**Akap17b (A-kinase anchor protein 17B) in Mus musculus**

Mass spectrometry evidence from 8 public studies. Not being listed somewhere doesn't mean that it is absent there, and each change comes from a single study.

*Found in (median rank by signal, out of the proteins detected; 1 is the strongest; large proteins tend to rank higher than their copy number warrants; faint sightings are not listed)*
MII oocytes	no. 3000 of 5200 (2 studies, 2900 to 3100)

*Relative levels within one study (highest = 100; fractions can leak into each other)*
late 1-cell embryo 100, 4-cell embryo 95, late 2-cell embryo 93, MII oocytes 78, down to blastocyst 35

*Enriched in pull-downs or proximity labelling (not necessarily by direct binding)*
anti-GFP pull-downs from nuclear extracts of mouse embryonic stem cells carrying inducible emGFP-RBM15; emGFP-RBM15 pull-down (doxycycline-induced) vs uninduced control pull-down: 5.4x (n=2)

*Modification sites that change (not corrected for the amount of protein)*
S343 phosphorylation (A2A3V1): quiescent primary lung fibroblasts from mice, grown to confluence in culture; 450 mOsm/l medium vs 350 mOsm/l control, both at 37 °C: 1.4x higher (n=2)
S671 phosphorylation (A2A3V1): mouse embryonic stem cells grown in SILAC medium; etoposide (0.5 µM, 4 h) vs untreated: 1.5x lower (n=2)
S671 phosphorylation (UID76032): mouse IB10 embryonic stem cells; 1 Gy X-rays vs unirradiated, 5 min after irradiation: 1.7x lower (n=6)
S671 and/or S678 phosphorylation (A2A3V1): mouse embryonic stem cells (E14TG2a) differentiated towards epiblast-like cells; 72 h of epiblast-like cell induction vs untreated: 2.3x lower (n=4)
S678 phosphorylation (UID76033): mouse IB10 embryonic stem cells; 1 Gy X-rays vs unirradiated, 5 min after irradiation: 1.7x lower (n=6)
S704 phosphorylation (A2A3V1): mouse Ba/F3 pro-B cells expressing JAK2; JAK2 V617F vs wild-type JAK2, both untreated: 2.6x lower (n=4)
S704 phosphorylation (A2A3V1): mouse Ba/F3 pro-B cells expressing JAK2 V617F; Ybx1 shRNA knockdown vs non-targeting shRNA: 1.5x lower (n=4)